**Escherichia coli purC Phosphoribosylaminoimidazole-succinocarboxamide synthase [P0A7D7]**

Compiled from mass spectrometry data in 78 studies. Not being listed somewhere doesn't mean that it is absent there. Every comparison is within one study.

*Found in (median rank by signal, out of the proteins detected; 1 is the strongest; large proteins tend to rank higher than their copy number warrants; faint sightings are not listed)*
biofilm  no. 220 of 2100 (2 studies, 150 to 290)
cultured cells  no. 360 of 1600 (68 studies, middle half 160 to 610)
cultured cells (Escherichia coli with Eggerthella lenta)  no. 420 of 1300 (1 study)
cultured cells (Escherichia coli with Escherichia virus T7)  no. 630 of 2700 (1 study)
cultured cells (Escherichia coli with Piromyces finnis)  no. 600 of 1600 (1 study)
adhered cells  no. 580 of 1000 (1 study)
cultured cells (Escherichia coli with Escherichia phage hildybeyeler)  no. 910 of 2400 (1 study)
SNU-C5 cells (Homo sapiens with Escherichia coli)  no. 3700 of 9100 (1 study)

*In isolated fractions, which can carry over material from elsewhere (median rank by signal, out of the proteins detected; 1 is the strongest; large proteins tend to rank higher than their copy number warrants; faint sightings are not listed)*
cultured cells, soluble fraction  no. 85 of 2100 (1 study)
cultured cells, protein aggregates  no. 130 of 2400 (1 study)
cultured cells, insoluble fraction  no. 190 of 2100 (1 study)
culture medium (Escherichia phage lambda with Escherichia coli)  no. 240 of 1500 (1 study)
cultured cells, OOPS interphase  no. 210 of 1100 (1 study)

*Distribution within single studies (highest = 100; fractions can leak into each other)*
fractions of cultured cells: membrane vesicles, gradient fraction 8 100, membrane vesicles 93, membrane vesicles, gradient fraction 7 73, membrane vesicles, gradient fraction 11 71, down to membrane vesicles, gradient fraction 3 34

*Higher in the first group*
norvaline added vs no addition, editing-deficient IleRS with clpB deletion, in Escherichia coli K-12 cells: 1.6x (n=4)
90 min outgrowth vs stationary phase (0 min), in Escherichia coli K-12 cells growing in LB: 1.6x (n=2)
exponential phase vs lag phase, in Escherichia coli K-12 DH5α cells grown in M9LB medium: 1.4x (n=3)
exponential phase vs lag phase, in OOPS interphase (protein-RNA adducts) from UV-cross-linked Escherichia coli K-12 DH5α cells grown in M9LB medium: 1.5x (n=3)
early stationary phase vs exponential phase, in OOPS interphase (protein-RNA adducts) from UV-cross-linked Escherichia coli K-12 DH5α cells grown in M9LB medium: 1.3x (n=3)
hfq deletion vs wild type, in Escherichia coli K-12 MG1655 cells grown in Gutnick minimal medium and nitrogen-starved for 24 h: 1.4x (n=3)
lon E240K suppressor vs rnpA49 parent, both at 30 C, in Escherichia coli K-12 MG1655 cultures: 1.4x (n=2)
5x rnpA49 amplification vs rnpA49 parent, both at 30 C, in Escherichia coli K-12 MG1655 cultures: 1.5x (n=2)
5x rnpA49 amplification vs rnpA49 parent, both at 40 C, in Escherichia coli K-12 MG1655 cultures: 1.6x (n=2)
evolved K4Me2 vs K4e parental strain, during mevalonate production, in engineered formatotrophic Escherichia coli K4 strains carrying the mevalonate pathway plasmid: 1.6x (n=4)
evolved clones after 18 rounds of adaptive evolution vs starting unevolved strain, in engineered fermentation-deficient Escherichia coli CM15 strain expressing the rBOX fatty-alcohol pathway, grown on glucose in M9 medium: 1.5x (n=3)
EPEC-0 infection (2 h) vs uninfected, in human SNU-C5 colorectal cancer cells: 18x (n=2)
EPEC-1 infection (2 h) vs uninfected, in human SNU-C5 colorectal cancer cells: 77x (n=2)
EPEC-2 infection (2 h) vs uninfected, in human SNU-C5 colorectal cancer cells: 74x (n=2)
EPEC-1 TirAA infection (2 h) vs uninfected, in human SNU-C5 colorectal cancer cells: 100x (n=2)

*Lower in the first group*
dnaKJ deletion vs wild type, in Escherichia coli MG1655 cells grown in LB: 1.8x (n=2)
dnaKJ and lon deletion vs wild type, in Escherichia coli MG1655 cells grown in LB: 1.8x (n=2)
human serum vs RPMI medium, 2 h, in Escherichia coli clinical strain B36 cells: 4.8x (n=6)
human serum vs RPMI medium, 2 h, in Escherichia coli clinical strain MS14384 cells: 4.3x (n=6)
human serum vs RPMI medium, 2 h, in Escherichia coli clinical strain MS14387 cells: 5.9x (n=6)
aerobic vs anaerobic growth, wild type, in uropathogenic Escherichia coli CFT073 cells grown in MOPS glucose minimal medium: 1.7x (n=3)
nitroxoline-resistant mutant M10 vs wild type, in Escherichia coli ATCC 25922 grown to early stationary phase in Mueller-Hinton broth: 2x (n=4)
corramycin (0.125x MIC) vs DMSO, in Escherichia coli ATCC 25922 cells grown in LB to early stationary phase: 2.2x (n=4)

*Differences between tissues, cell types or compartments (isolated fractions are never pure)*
Tris/Triton X-100-soluble fraction vs Tris-soluble fraction, in Escherichia coli K-12 MG1655 cells grown in LB to early stationary phase: quantified only in Tris-soluble (n=3)